**Colon metabolites after dextran sulfate sodium colitis in wild-type mice**

Wild-type C57BL/6 mice drank 4% dextran sulfate sodium (DSS) for 5 days, then plain water for 5 days, before colons were collected. DSS damages the colonic epithelium and causes an acute colitis, so sampling at day 10 captures injury together with early repair. Untreated mice served as controls.

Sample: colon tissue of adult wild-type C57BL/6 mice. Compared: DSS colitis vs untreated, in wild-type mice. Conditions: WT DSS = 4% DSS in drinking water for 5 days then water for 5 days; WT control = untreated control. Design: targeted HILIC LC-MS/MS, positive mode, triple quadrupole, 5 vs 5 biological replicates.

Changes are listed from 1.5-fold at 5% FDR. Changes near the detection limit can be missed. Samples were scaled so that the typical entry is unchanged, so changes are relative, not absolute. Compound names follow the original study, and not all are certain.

Of 39 compounds compared, 2 were higher and 1 lower in “WT DSS” than in “WT control”.

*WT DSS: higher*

| metabolite | factor | consistent replicates | q |
| --- | --- | --- | --- |
| Cytidine | 1.6-fold | 5/5 | 0.04 |

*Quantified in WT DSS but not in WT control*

| molecule | replicates detected |
| --- | --- |
| Histamine | 4/5 |

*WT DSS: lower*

| metabolite | factor | consistent replicates | q |
| --- | --- | --- | --- |
| GABA | 2.1-fold | 5/5 | 0.04 |

Cytidine rises and GABA falls, and histamine is detected only in DSS-treated colon. Histamine gives a weak signal, so its detection may partly reflect the detection limit.